Gallus gallus NDUFS5 (Complex I-15 kDa) [E1C5D2]

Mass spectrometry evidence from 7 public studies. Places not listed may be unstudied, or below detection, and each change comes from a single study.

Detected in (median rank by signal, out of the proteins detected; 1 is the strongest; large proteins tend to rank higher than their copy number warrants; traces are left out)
liver  #410 of 5300 (1 study)
brain  #800 of 6300 (1 study)
breast muscle  #630 of 1300 (1 study)
chondrogenic micromass culture  #1700 of 5900 (1 study)
midbrain  #1700 of 5800 (1 study)
DT40 cells  #2400 of 4100 (1 study)

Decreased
day 6 vs day 1 of chondrogenic culture — chondrogenic micromass cultures from chicken embryonic limb bud chondroprogenitor cells — 7.5x (n=3)

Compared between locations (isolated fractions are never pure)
migrasomes (trypsin) vs cell body — Gallus gallus embryo cells — 2.6x higher (n=2)